# Peroxisomal acyl-coenzyme A oxidase 1 (ACOX1), Bos taurus

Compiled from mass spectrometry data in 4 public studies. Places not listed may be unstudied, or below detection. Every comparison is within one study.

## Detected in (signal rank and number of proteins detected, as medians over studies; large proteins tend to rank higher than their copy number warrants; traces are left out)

• kidney | no. 150 of 5200 (1 study)
• myoblasts | no. 1200 of 4800 (1 study)
• granulosa cells | no. 1800 of 4100 (1 study)
• testis | no. 2600 of 4400 (1 study)

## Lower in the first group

• conventional differentiation medium vs undifferentiated myoblasts in myoblast medium [primary bovine myoblast lines derived from skeletal muscle and expanded in culture]: 1.5x (n=2)